== Saccharomyces cerevisiae YOL075C (Uncharacterized ABC transporter ATP-binding protein/permease YOL075C) ==

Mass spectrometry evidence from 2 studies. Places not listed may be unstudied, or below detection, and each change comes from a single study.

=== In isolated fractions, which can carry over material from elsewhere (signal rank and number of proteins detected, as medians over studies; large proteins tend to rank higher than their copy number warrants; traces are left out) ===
• cultured cells, insoluble fraction	rank 460 of 3300 (1 study)
• cultured cells, soluble fraction	rank 760 of 2700 (1 study)

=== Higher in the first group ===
• rrp6 deletion vs wild type, both naive — Saccharomyces cerevisiae BY4741 rrp6 deletion cells vs Saccharomyces cerevisiae BY4741 wild-type cells — 1.6x (n=4)